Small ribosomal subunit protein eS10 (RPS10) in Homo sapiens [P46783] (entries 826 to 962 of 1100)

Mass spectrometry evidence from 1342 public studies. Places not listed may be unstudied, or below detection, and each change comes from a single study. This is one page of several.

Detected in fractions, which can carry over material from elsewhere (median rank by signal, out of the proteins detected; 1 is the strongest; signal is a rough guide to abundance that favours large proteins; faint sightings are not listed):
SU-DHL-5 cells, chromatin	no. 410 of 3400 (1 study)
Caco-2 cells, culture medium	no. 320 of 2000 (1 study)
SiHa cells, cytoplasm	no. 330 of 2200 (1 study)
OE21 cells, culture medium	no. 250 of 1200 (1 study)
U2OS cells, nucleus	no. 400 of 3100 (1 study)
HCT116 cells, nucleus	no. 380 of 2700 (3 studies, 300 to 550)
HEK293T cells, FUS droplets	no. 360 of 2400 (1 study)
MEG-01 cells, secretome	no. 360 of 2300 (1 study)
kidney organoids, cellular fraction	no. 480 of 4100 (1 study)
BJ fibroblasts, protein aggregates	no. 290 of 1500 (1 study)
MCF7 cells, extracellular vesicles	no. 390 of 2600 (1 study)
16HBE14o- cells, microvesicles (Homo sapiens with Mycobacteroides abscessus)	no. 510 of 4500 (1 study)
MT-2 cells, culture medium (Homo sapiens with human T-lymphotropic virus 1)	no. 220 of 830 (1 study)
K562 cells, SMA-resistant membranes	no. 200 of 710 (1 study)
HEK293T cells, extracellular vesicles	no. 430 of 3100 (2 studies, 420 to 440)
MM.1S cells, cell surface	no. 420 of 2900 (1 study)
glioblastoma cells, mitochondria-associated membranes	no. 680 of 7500 (1 study)
Jurkat cells, SMA-resistant membranes	no. 300 of 1500 (1 study)
OMM2.5 cells, extracellular vesicles	no. 320 of 1600 (1 study)
lung cancer cell lines, culture medium	no. 520 of 4100 (1 study)
kidney organoids, extracellular matrix	no. 490 of 3500 (1 study)
lung fibroblasts, extracellular matrix	no. 240 of 850 (1 study)
liver, microsomes	no. 510 of 3800 (1 study)
K562 cells, NP-40-soluble fraction	no. 610 of 5400 (1 study)
pancreatic cancer cell lines, culture medium	no. 540 of 4100 (1 study)
HEK293T cells, microsomes	no. 670 of 6400 (1 study)
NCI-H358 tumoroids, extracellular matrix extract	no. 420 of 2500 (1 study)
A549 cells, late endosomes (Homo sapiens with Influenza A virus)	no. 720 of 7200 (1 study)
colorectal cancer cell lines, culture medium	no. 560 of 4100 (1 study)
iPSC-derived astrocytes, extracellular vesicles (Homo sapiens with JC polyomavirus)	no. 530 of 3600 (1 study)
AMO-1 cells, cell surface	no. 480 of 3000 (2 studies, 370 to 600)
fibroblasts, nucleus	no. 720 of 6600 (1 study)
NCI-H2081 cells, culture medium	no. 340 of 1400 (1 study)
PNT2 cells, membranes	no. 510 of 3000 (1 study)
fibroblasts, nucleus (Homo sapiens with Murine respirovirus)	no. 760 of 6600 (1 study)
NCI-H358 cells in decellularized lung scaffold, extracellular matrix extract (Homo sapiens with Rattus norvegicus)	no. 510 of 3000 (1 study)
REH cells, nucleus	no. 350 of 1400 (1 study)
Huh7 cells, cytoplasm	no. 720 of 5700 (1 study)
KM12L4a cells, culture medium	no. 510 of 2700 (1 study)
fetal cortex cerebroids, cellular CHAPS-soluble fraction	no. 510 of 2700 (1 study)
substantia nigra pars compacta, neuromelanin granules	no. 340 of 1200 (1 study)
MDA-MB-231 cells, membranes	no. 650 of 4300 (1 study)
KBM-7 cells, chromatin	no. 600 of 3200 (1 study)
RPE1 cells, DNA-protein cross-links	no. 500 of 2200 (1 study)
iPSC-derived cortical neurons, insoluble fraction	no. 610 of 3200 (1 study)
MDA-MB-231 cells, sheddome supernatant	no. 490 of 2100 (1 study)
iPSC-derived astrocytes, culture medium	no. 610 of 3100 (1 study)
HEK293F cells, microsomes	no. 640 of 3500 (1 study)
PANC-1 cells, cell surface	no. 420 of 1400 (1 study)
fetal cortex cerebroids, soluble ECM fraction	no. 580 of 2800 (1 study)
cancer-associated fibroblasts, culture medium	no. 710 of 4100 (1 study)
iPSC-derived motor neurons, synaptosomes	no. 660 of 3300 (1 study)
myoblasts, membranes	no. 620 of 3000 (1 study)
pancreatic cancer cell lines, nucleus	no. 620 of 2800 (1 study)
iPSC-derived astrocytes, extracellular vesicles	no. 710 of 3600 (1 study)
HEK293T cells, mitochondria	no. 630 of 2800 (3 studies, 570 to 650)
HIPEC cells, extracellular vesicles (Homo sapiens with Human betaherpesvirus 5)	no. 570 of 2300 (1 study)
HEK293F cells, cytosol	no. 640 of 2900 (1 study)
MCF10A cells, extracellular vesicles	no. 540 of 2100 (1 study)
PANC-1 cells, extracellular vesicles	no. 600 of 2500 (1 study)
metastatic melanoma tissue, extracellular vesicles	no. 960 of 6000 (1 study)
pancreatic stellate cells, cell surface	no. 520 of 1800 (1 study)
pancreatic ductal adenocarcinoma cells, secretome	no. 700 of 3100 (1 study)
L363 cells, cell surface	no. 690 of 3000 (1 study)
HIPEC cells, extracellular vesicles	no. 600 of 2200 (1 study)
HCT116 cells, mitochondria	no. 670 of 2700 (1 study)
vascular smooth muscle cells, extracellular vesicles	no. 800 of 3900 (1 study)
brain microvascular endothelial cells, extracellular vesicles	no. 720 of 2900 (1 study)
ARH-77 cells, cell surface	no. 690 of 2500 (1 study)
HAP1 cells, nucleus	no. 690 of 2400 (1 study)
virions (Human betaherpesvirus 5 with Homo sapiens)	no. 740 of 2800 (1 study)
MRC-5 cells, membranes	no. 770 of 2800 (1 study)
HEK293 cells, culture medium	no. 750 of 2500 (1 study)
MDA-MB-231 cells, culture medium	no. 820 of 3000 (1 study)
RPE1 cells, chromatin	no. 1000 of 4600 (1 study)
Huh7 cells, nucleus	no. 1100 of 4200 (1 study)
fibroblasts, cytosol	no. 1300 of 6100 (1 study)
plasma cells, cell surface	no. 1000 of 3500 (1 study)
cerebral cortex, microvessels	no. 1400 of 6100 (1 study)
fibroblasts, cytosol (Homo sapiens with Murine respirovirus)	no. 1400 of 5900 (1 study)
U2OS cells, chromatin	no. 1200 of 4400 (2 studies, 720 to 1700)
HBEC34-KT cells, culture medium	no. 1300 of 5000 (1 study)
PC-3 cells, membranes	no. 1400 of 4600 (1 study)
LAPC-4 cells, extracellular vesicles	no. 1600 of 5600 (1 study)

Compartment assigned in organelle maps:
ribosome	Flp-In 293 cells, U2OS cells, SGBS adipocytes, THP-1 cells, iNeurons, CFBE41o- cells

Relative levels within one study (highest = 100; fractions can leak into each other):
hepatocytes 100, liver sinusoidal endothelial cells 90, hepatic stellate cells 73, Kupffer cells 21
OCI-AML5 cells 100, HEL92.1.7 cells 47, MM6 cells 46, U-937 cells 43, down to HL-60 cells 3
SK-BR-3 cells membranes 100, PNT2 cells membranes 63, Caco-2 cells membranes 8
MIA PaCa-2 cells 100, AsPC-1 cells 70, Panc 10.05 cells 47, SW1990 cells 33, down to HPAC cells 26
fractions of MDA-MB-231 cells: blebbisomes 100, motile vesicles 39, small extracellular vesicles 31, large extracellular vesicles 29

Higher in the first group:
human 22Rv1 prostate cancer cells; PeS-9 (4 µM, 48 h) vs DMSO vehicle: 1.7x (n=3)
human A375 melanoma cells; riboflavin-deficient vs 1 µM riboflavin medium, 144 h: 2.2x (n=5)
primary B cells isolated from human peripheral blood and cultured; EBV infection (2 days) vs uninfected: 1.4x (n=3)
primary B cells isolated from human peripheral blood and cultured; EBV infection (4 days) vs uninfected: 1.5x (n=3)
primary B cells isolated from human peripheral blood and cultured; EBV infection (7 days) vs uninfected: 1.5x (n=3)
surgically resected breast tissue from patients with triple-negative breast cancer; triple-negative breast tumor vs matched adjacent non-tumor tissue: 2x (n=9)
10-week cortical organoids differentiated from human induced pluripotent stem cells vs human induced pluripotent stem cells (UCLiOO017-A-1 line); cortical organoids (BrainPhys medium) vs undifferentiated iPSCs: 1.9x (n=3)
human induced pluripotent stem cells 201B7 vs human dermal fibroblasts HDF1388 in culture; iPSC 201B7 vs parental dermal fibroblasts: 1.6x (n=3)
small extracellular vesicles from the supernatant of human iPSC-derived astrocytes; JC polyomavirus infection (day 21) vs mock infection: 1.5x (n=4)
fresh-frozen tumour tissue from patients with liver or bile duct cancers; hepatocellular carcinoma vs intrahepatic cholangiocarcinoma on normal liver: 1.8x (n=6)
mitochondria isolated from human MCF-7 cells; hypoxia (1% O2) vs normoxia: 4.2x
WHO grade I meningioma tumour tissue from patients; formalin-fixed paraffin-embedded vs fresh frozen preservation: 4x (n=8)
mitochondria isolated from COX4I1-knockout human MOLM-13 leukemia cells; wild-type COX4I1 cDNA vs empty vector: 1.7x (n=3)
human THP-1 cells; Semliki Forest virus infection vs mock: 1.6x (n=4)

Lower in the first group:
human 1BR3-hTERT immortalized fibroblasts; 6 Gy irradiation (48 h) vs untreated, in PBRM1 knockout cells: 1.3x (n=2)
brain organoids derived from human induced pluripotent stem cells; prototypic OROV BeAn infection vs mock: 1.9x (n=3)
chronically stimulated human primary CD8+ T cells expanded in culture; TWS119 (7 µmol/L) vs DMSO: 4.9x (n=3)
human neocortex-derived neuroepithelial stem cell cultures; 30 days of differentiation vs undifferentiated stem cells: 3.4x (n=3)
human neocortex-derived neuroepithelial stem cell cultures; 60 days of differentiation vs undifferentiated stem cells: 22x (n=3)
human neocortex-derived neuroepithelial stem cell cultures; 90 days of differentiation vs undifferentiated stem cells: 4.3x (n=3)
esophageal biopsies from humans; Barrett's esophagus vs normal esophagus: 2.5x (n=5)
microdissected parenchymal regions of pancreas from pancreatic ductal adenocarcinoma patients; neoplastic parenchyma vs histologically healthy acinar parenchyma: 3x (n=9)
nuclear fraction of primary human foreskin fibroblasts; HSV-1 RF (3 h) vs mock: 2.1x (n=3)
human HCT116 colorectal cancer cells; CSC-enriched spheroids in serum-free 3D culture vs adherent parental cells in serum-containing medium: 1.6x (n=3)
crude chromatin fraction of human HEK293 cells; heat shock vs control: 1.7x (n=3)
CD34-positive hematopoietic stem cells from mobilized peripheral blood of healthy donors, expanded in vitro; 14 days on 2D polystyrene vs day 0: 2.1x (n=4)
human induced pluripotent stem cells undergoing hepatogenic differentiation; day 12 of hepatogenic differentiation vs day 0 undifferentiated: 1.7x (n=4)
human induced pluripotent stem cells undergoing hepatogenic differentiation; day 12 of HC3X differentiation vs day 0 undifferentiated: 2.1x (n=4)
human induced pluripotent stem cells undergoing hepatogenic differentiation; day 20 of HC3X differentiation vs day 0 undifferentiated: 2.5x (n=4)
human HMC3 microglial cells; Torin2 (24 h) vs DMSO: 1.5x (n=3)
secreted proteins in serum-free conditioned medium of human HS-5 bone marrow stromal cells; LYN knockout vs wild type: quantified only in LYN WT (n=3)
human HT-29 colorectal adenocarcinoma cells; 25 µM mitragynine (24 h) vs DMSO vehicle: 2.8x (n=5)
human HT-29 colorectal adenocarcinoma cells; 50 µM mitragynine (24 h) vs DMSO vehicle: 2.1x (n=5)
polysomes isolated from human Huh7 cells; poliovirus (3 h) vs mock: 1.7x (n=3)
polysomes isolated from human Huh7 cells; poliovirus (4 h) vs mock: 1.8x (n=3)
induced hepatocytes differentiated from human iPSCs in culture vs human induced pluripotent stem cells; induced hepatocytes vs iPSCs, both control: 2.1x (n=5)
human hiPSC-derived Ngn2-induced neurons vs human hiPSCs; Ngn2-induced neurons (18 days) vs hiPSCs: 3.5x (n=2)
human iPSC-derived NGN2-induced glutamatergic neurons; differentiation time point 10 vs time point 1: 3.5x (n=2)
H9 human embryonic stem cells differentiating into induced neurons by NGN2 induction; day 2 vs day 0 of neuronal differentiation: 1.4x (n=2)
H9 human embryonic stem cells differentiating into induced neurons by NGN2 induction; day 4 vs day 0 of neuronal differentiation: 1.7x (n=2)
H9 human embryonic stem cells differentiating into induced neurons by NGN2 induction; day 6 vs day 0 of neuronal differentiation: 1.8x (n=2)
H9 human embryonic stem cells differentiating into induced neurons by NGN2 induction; day 8 vs day 0 of neuronal differentiation: 2x (n=2); this study has 2 more such comparisons
human iPSC-derived NGN2-induced glial-free excitatory neurons (igNeurons) differentiated from iPSCs; 9 days of differentiation vs undifferentiated iPSCs: 2.8x (n=3)
human iPSC-derived NGN2-induced glial-free excitatory neurons (igNeurons) differentiated from iPSCs; day 40 neurons vs undifferentiated iPSCs: 4.4x (n=3)
human iPSC-derived cells carrying doxycycline-inducible NGN2, cultured feeder-free; day 7 of neuronal induction vs undifferentiated iPSCs: 2.6x (n=3)
human iPSC-derived cells carrying doxycycline-inducible NGN2, cultured feeder-free; day 14 of neuronal induction vs undifferentiated iPSCs: 2.7x (n=3)
human iPSC-derived cardiomyocytes; day 60 vs day 5 of maturation, cTnC D65A mutant: 1.6x (n=3)